# RPL35A, Ribosomal protein L35a, Canis lupus [E2QYD8]

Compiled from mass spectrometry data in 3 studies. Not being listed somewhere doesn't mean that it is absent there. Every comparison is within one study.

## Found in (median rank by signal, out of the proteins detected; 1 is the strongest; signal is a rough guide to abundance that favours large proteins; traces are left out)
• endothelial colony-forming cells	#1100 of 7200 (1 study)

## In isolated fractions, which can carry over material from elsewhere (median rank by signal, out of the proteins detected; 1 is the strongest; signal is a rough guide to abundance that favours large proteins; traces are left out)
• dog uterine stromal cells, extracellular vesicles	#58 of 2200 (1 study)
• distal colon, mucus	#560 of 3600 (1 study)
• duodenum, mucus	#760 of 3300 (1 study)
• proximal colon, mucus	#780 of 3200 (1 study)